NHP2-like protein 1 homolog (hoip) in Drosophila melanogaster

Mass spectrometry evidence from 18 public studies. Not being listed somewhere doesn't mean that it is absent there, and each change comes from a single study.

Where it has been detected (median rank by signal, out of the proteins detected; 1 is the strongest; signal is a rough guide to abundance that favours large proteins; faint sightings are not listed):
S2 cells: no. 250 of 1400 (1 study)
S2 cells (Drosophila melanogaster with Cricket paralysis virus): no. 260 of 1400 (1 study)
embryo: no. 350 of 1600 (1 study)
S2R+ cells: no. 580 of 4200 (1 study)
preblastoderm embryo extract: no. 480 of 2500 (1 study)
whole body: no. 790 of 4900 (2 studies, 650 to 930)
testis: no. 1100 of 5700 (1 study)
male accessory gland: no. 600 of 1500 (1 study)
female reproductive tract: no. 680 of 1700 (1 study)
midgut: no. 770 of 1900 (2 studies, 700 to 840)
prepupa: no. 1600 of 6900 (1 study)
head: no. 1500 of 5300 (3 studies, 1400 to 1600)
flight muscle: no. 1000 of 2200 (1 study)

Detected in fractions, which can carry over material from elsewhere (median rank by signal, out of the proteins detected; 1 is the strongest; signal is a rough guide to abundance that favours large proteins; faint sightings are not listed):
embryo, nucleus: no. 61 of 3600 (1 study)
Kc167 cells, nucleus: no. 70 of 3600 (1 study)
embryo, nuclear matrix: no. 120 of 1300 (1 study)
L2-4 cells, chromatin: no. 250 of 3400 (1 study)
L2-4 cells, final pellet: no. 400 of 3300 (1 study)
L2-4 cells, cytoplasm: no. 570 of 3300 (1 study)
L2-4 cells, membranes: no. 620 of 3900 (1 study)
L2-4 cells, soluble nuclear extract: no. 660 of 3800 (1 study)